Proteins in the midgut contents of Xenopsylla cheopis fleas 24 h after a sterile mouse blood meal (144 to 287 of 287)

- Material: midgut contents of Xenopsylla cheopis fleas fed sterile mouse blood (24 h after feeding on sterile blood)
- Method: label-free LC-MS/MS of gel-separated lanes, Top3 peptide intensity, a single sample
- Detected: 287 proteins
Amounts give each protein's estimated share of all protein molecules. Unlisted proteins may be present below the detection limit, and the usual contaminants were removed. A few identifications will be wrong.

NOV49519.1 (putative catalase) from Xenopsylla cheopis: 180 ppm; Vdac3 (Non-selective voltage-gated ion channel VDAC3) from Mus musculus: 180 ppm; NOV50250.1 (putative trypsin-like serine protease) from Xenopsylla cheopis: 170 ppm; P06330 (Ig heavy chain V region AC38 205.12) from Mus musculus: 170 ppm; Vdac1 (Non-selective voltage-gated ion channel VDAC1) from Mus musculus: 170 ppm; NOV51081.1 (putative trypsin-like serine protease) from Xenopsylla cheopis: 170 ppm; C1qa (Complement C1q subcomponent subunit A) from Mus musculus: 170 ppm; Uba52 (Ubiquitin-ribosomal protein eL40 fusion protein) from Mus musculus: 170 ppm; P18524 (Ig heavy chain V region RF) from Mus musculus: 170 ppm; Igfals (Insulin-like growth factor-binding protein complex acid labile subunit) from Mus musculus: 170 ppm; Cfb (Complement factor B) from Mus musculus: 170 ppm; NOV50901.1 (putative secreted protein precursor, partial) from Xenopsylla cheopis: 160 ppm; Mgst3 (Glutathione S-transferase 3, mitochondrial) from Mus musculus: 160 ppm; NOV48266.1 (putative annexin) from Xenopsylla cheopis: 160 ppm; Selenop (Selenoprotein P) from Mus musculus: 160 ppm.
NOV51853.1 (putative peptidase m14 carboxypeptidase subfamily protein) from Xenopsylla cheopis: 160 ppm; Psmb5 (Proteasome subunit beta type-5) from Mus musculus: 160 ppm; P01807 (Ig heavy chain V region X44) from Mus musculus: 150 ppm; Hagh (Hydroxyacylglutathione hydrolase, mitochondrial) from Mus musculus: 150 ppm; Cd36 (Platelet glycoprotein 4) from Mus musculus: 150 ppm; Fth1 (Ferritin heavy chain) from Mus musculus: 150 ppm; NOV49903.1 (putative til domain protein) from Xenopsylla cheopis: 150 ppm; NOV50130.1 (putative alkaline nuclease) from Xenopsylla cheopis: 150 ppm; P01750 (Ig heavy chain V region 102) from Mus musculus: 150 ppm; NOV51025.1 (putative peptidoglycan recognition protein ctenocephalides felis) from Xenopsylla cheopis: 150 ppm; C1qb (Complement C1q subcomponent subunit B) from Mus musculus: 150 ppm; Ca1 (Carbonic anhydrase 1) from Mus musculus: 150 ppm; C8g (Complement component C8 gamma chain) from Mus musculus: 140 ppm; NOV51082.1 (putative secreted protein precursor) from Xenopsylla cheopis: 140 ppm; Psma3 (Proteasome subunit alpha type-3) from Mus musculus: 140 ppm.
Pla2g7 (Platelet-activating factor acetylhydrolase) from Mus musculus: 140 ppm; Psmb3 (Proteasome subunit beta type-3) from Mus musculus: 140 ppm; NOV51450.1 (putative carbon-nitrogen hydrolase) from Xenopsylla cheopis: 140 ppm; Qsox1 (Sulfhydryl oxidase 1) from Mus musculus: 140 ppm; P01783 (Ig heavy chain V region MOPC 21) from Mus musculus]: 140 ppm; P01843 (Ig lambda-1 chain C region) from Mus musculus: 140 ppm; NOV46095.1 (putative glyoxylate/hydroxypyruvate reduct) from Xenopsylla cheopis: 140 ppm; NOV45387.1 (putative glutathione s-transferase-like isoform x2, partial) from Xenopsylla cheopis: 130 ppm; Col3a1 (Collagen alpha-1(III) chain) from Mus musculus: 130 ppm; Gsn (Gelsolin) from Mus musculus: 130 ppm; Psma6 (Proteasome subunit alpha type-6) from Mus musculus: 130 ppm; Apoh (Beta-2-glycoprotein 1) from Mus musculus: 130 ppm; NOV50470.1 (putative trypsin-like serine protease) from Xenopsylla cheopis: 130 ppm; Apoe (Apolipoprotein E) from Mus musculus: 130 ppm; Azgp1 (Zinc-alpha-2-glycoprotein) from Mus musculus: 130 ppm.
NOV51332.1 (putative glycosyl hydrolase family 38) from Xenopsylla cheopis: 120 ppm; NOV48736.1 (putative 30s ribosomal protein s3, partial) from Xenopsylla cheopis: 120 ppm; Slc4a1 (Band 3 anion transport protein) from Mus musculus: 120 ppm; Pcyox1 (Prenylcysteine oxidase 1) from Mus musculus: 120 ppm; Xdh (Xanthine dehydrogenase/oxidase) from Mus musculus: 120 ppm; Mbl2 (Mannose-binding protein C) from Mus musculus: 120 ppm; NOV46408.1 (putative fructose-biphosphate aldolase, partial) from Xenopsylla cheopis: 110 ppm; Psma4 (Proteasome subunit alpha type-4) from Mus musculus: 110 ppm; NOV47547.1 (putative biotinidase and vanin) from Xenopsylla cheopis: 110 ppm; B2m (Beta-2-microglobulin) from Mus musculus: 110 ppm; Cycs (Cytochrome c, somatic) from Mus musculus: 110 ppm; Actb (Actin, cytoplasmic 1) from Mus musculus: 110 ppm; Cpq (Carboxypeptidase Q) from Mus musculus: 110 ppm; NOV50372.1 (putative enzyme that catalyze nonsubstrate specific conversion) from Xenopsylla cheopis: 110 ppm; Hrg (Histidine-rich glycoprotein) from Mus musculus: 110 ppm.
Vdac2 (Non-selective voltage-gated ion channel VDAC2) from Mus musculus: 110 ppm; NOV44731.1 (putative pyridoxal/pyridoxine/pyridoxamine kinase) from Xenopsylla cheopis: 100 ppm; NOV49076.1 (putative dna/rna non-specific endonuclease, partial) from Xenopsylla cheopis: 100 ppm; NOV45429.1 (putative serine protease, partial) from Xenopsylla cheopis: 100 ppm; Pon1 (Serum paraoxonase/arylesterase 1) from Mus musculus: 99 ppm; NOV43861.1 (putative superoxide dismutase) from Xenopsylla cheopis: 98 ppm; Fap (Prolyl endopeptidase FAP) from Mus musculus: 97 ppm; NOV48716.1 (putative trypsin-like serine protease, partial) from Xenopsylla cheopis: 97 ppm; NOV46230.1 (putative voltage-dependent anion-selective channel isoform x1, partial) from Xenopsylla cheopis: 95 ppm; Serpinb1a (Leukocyte elastase inhibitor A) from Mus musculus: 93 ppm; NOV51752.1 (putative trypsin-like serine protease) from Xenopsylla cheopis: 93 ppm; NOV46046.1 (putative phosphoserine aminotransferase, partial) from Xenopsylla cheopis: 92 ppm; Cfd (Complement factor D) from Mus musculus: 90 ppm; Psma2 (Proteasome subunit alpha type-2) from Mus musculus: 88 ppm; NOV51093.1 (putative alpha-amylase) from Xenopsylla cheopis: 88 ppm.
NOV47638.1 (putative puromycin-sensitive aminopeptidase, partial) from Xenopsylla cheopis: 87 ppm; NOV50995.1 (putative pancreatic lipase-like enzyme) from Xenopsylla cheopis: 86 ppm; Psmb6 (Proteasome subunit beta type-6) from Mus musculus: 86 ppm; NOV51617.1 (putative serine carboxypeptidase) from Xenopsylla cheopis: 84 ppm; NOV50786.1 (putative pbp/gobp family) from Xenopsylla cheopis: 84 ppm; NOV49740.1 (putative 5' nucleotidase, partial) from Xenopsylla cheopis: 82 ppm; F13a1 (Coagulation factor XIII A chain) from Mus musculus: 82 ppm; Cfi (Complement factor I) from Mus musculus: 82 ppm; Ace (Angiotensin-converting enzyme) from Mus musculus: 81 ppm; Creg1 (Protein CREG1) from Mus musculus: 81 ppm; NOV50443.1 (putative puromycin-sensitive aminopeptidase) from Xenopsylla cheopis: 77 ppm; Btd (Biotinidase) from Mus musculus: 74 ppm; Afm (Afamin) from Mus musculus: 72 ppm; Tmem14c (Transmembrane protein 14C) from Mus musculus: 72 ppm; Cd5l (CD5 antigen-like) from Mus musculus: 71 ppm.
NOV50119.1 (putative peptidase m14 carboxypeptidase subfamily protein) from Xenopsylla cheopis: 70 ppm; NOV51598.1 (putative actin) from Xenopsylla cheopis: 70 ppm; NOV48773.1 (putative peptidase m14 carboxypeptidase subfamily protein, partial) from Xenopsylla cheopis: 70 ppm; Tfrc (Transferrin receptor protein 1) from Mus musculus: 69 ppm; NOV43900.1 (putative plasma membrane glycoprotein cd36) from Xenopsylla cheopis: 69 ppm; NOV46681.1 (putative glutathione s-transferase-like protein) from Xenopsylla cheopis: 66 ppm; Slc16a1 (Monocarboxylate transporter 1) from Mus musculus: 66 ppm; NOV44447.1 (putative puromycin-sensitive aminopeptidase, partial) from Xenopsylla cheopis: 63 ppm; Stom (Stomatin) from Mus musculus: 62 ppm; A2m (Alpha-2-macroglobulin-P) from Mus musculus: 62 ppm; NOV47670.1 (putative transketolase) from Xenopsylla cheopis: 61 ppm; Gpi (Glucose-6-phosphate isomerase) from Mus musculus: 58 ppm; Pnp (Purine nucleoside phosphorylase) from Mus musculus: 57 ppm; NOV48130.1 (putative glyceraldehyde 3-phosphate dehydrogenase) from Xenopsylla cheopis: 57 ppm; Il1rap (Interleukin-1 receptor accessory protein) from Mus musculus: 57 ppm.
NOV48127.1 (putative pyridine nucleotide-disulfide oxidoreductase) from Xenopsylla cheopis: 56 ppm; Pltp (Phospholipid transfer protein) from Mus musculus: 55 ppm; Gapdh (Glyceraldehyde-3-phosphate dehydrogenase) from Mus musculus: 53 ppm; NOV49692.1 (putative alkaline phosphatase-like protein, partial) from Xenopsylla cheopis: 52 ppm; Serpinb6 (Serpin B6) from Mus musculus: 51 ppm; NOV47760.1 (putative actin depolymerizing factor) from Xenopsylla cheopis: 50 ppm; F5 (Coagulation factor V) from Mus musculus: 50 ppm; NOV50003.1 (putative acetylcholinesterase/butyrylcholinesterase) from Xenopsylla cheopis: 47 ppm; Man2b1 (Lysosomal alpha-mannosidase) from Mus musculus: 47 ppm; NOV47969.1 (putative citrate synthase) from Xenopsylla cheopis: 44 ppm; Ctsd (Cathepsin D) from Mus musculus: 43 ppm; Dsp (Desmoplakin) from Mus musculus: 43 ppm; NOV46213.1 (putative glutathione s-transferase) from Xenopsylla cheopis: 42 ppm; NOV44232.1 (putative puromycin-sensitive aminopeptidase, partial) from Xenopsylla cheopis: 41 ppm; Gstm2 (Glutathione S-transferase Mu 2) from Mus musculus: 34 ppm.
Anxa2 (Annexin A2) from Mus musculus: 32 ppm; Psmb1 (Proteasome subunit beta type-1) from Mus musculus: 32 ppm; NOV44125.1 (putative aminoacylase acy1) from Xenopsylla cheopis: 31 ppm; NOV51928.1 (putative alpha-l-fucosidase) from Xenopsylla cheopis: 30 ppm; NOV50154.1 (putative vegetative cell wall protein gp1) from Xenopsylla cheopis: 30 ppm; Pttg1ip (Pituitary tumor-transforming gene 1 protein-interacting protein) from Mus musculus: 30 ppm; Man1a1 (Mannosyl-oligosaccharide 1,2-alpha-mannosidase IA) from Mus musculus: 29 ppm; Ahcy (Adenosylhomocysteinase) from Mus musculus: 27 ppm; Lum (Lumican) from Mus musculus: 27 ppm; F12 (Coagulation factor XII) from Mus musculus: 26 ppm; Jup (Junction plakoglobin) from Mus musculus: 26 ppm; NOV51435.1 (putative mucin-like protein 1 ctenocephalides felis) from Xenopsylla cheopis: 25 ppm; Agt (Angiotensinogen) from Mus musculus: 22 ppm; Serpina6 (Corticosteroid-binding globulin) from Mus musculus: 19 ppm; F13b (Coagulation factor XIII B chain) from Mus musculus: 19 ppm.
NOV50664.1 (putative peptidase m14 carboxypeptidase subfamily protein) from Xenopsylla cheopis: 19 ppm; NOV50491.1 (putative alpha-2-macroglobulin family region, partial) from Xenopsylla cheopis: 18 ppm; NOV51770.1 (putative alkaline phosphatase tissue-nonspecific isozyme) from Xenopsylla cheopis: 18 ppm; Actbl2 (Beta-actin-like protein 2) from Mus musculus: 17 ppm; Iglc3 (Ig lambda-3 chain C region) from Mus musculus: 17 ppm; NOV44624.1 (putative serpin) from Xenopsylla cheopis: 16 ppm; Cat (Catalase) from Mus musculus: 16 ppm; Hgfac (Hepatocyte growth factor activator serine protease) from Mus musculus: 9.1 ppm; Lamp1 (Lysosome-associated membrane glycoprotein 1) from Mus musculus: 8.1 ppm.